# Coagulation factor V (F5) in Bos taurus

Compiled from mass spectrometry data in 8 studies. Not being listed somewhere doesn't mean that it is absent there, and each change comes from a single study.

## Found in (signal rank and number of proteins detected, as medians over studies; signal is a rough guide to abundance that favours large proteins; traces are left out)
• blood serum | #91 of 400 (1 study)
• blood plasma | #130 of 220 (2 studies, 120 to 140)
• peripheral blood lymphocytes | #630 of 1900 (1 study)
• testis | #2500 of 4400 (1 study)

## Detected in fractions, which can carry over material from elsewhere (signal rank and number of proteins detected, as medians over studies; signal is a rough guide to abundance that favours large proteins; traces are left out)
• blood serum, filter-retained particles | #19 of 1100 (1 study)
• fetal bovine serum, small extracellular vesicles | #51 of 800 (1 study)
• uterine fluid, extracellular vesicles | #280 of 1200 (1 study)

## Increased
• heat inactivation after EV depletion vs no heat inactivation, in small extracellular vesicles isolated by ultracentrifugation from foetal bovine serum: 1.8-fold (n=3)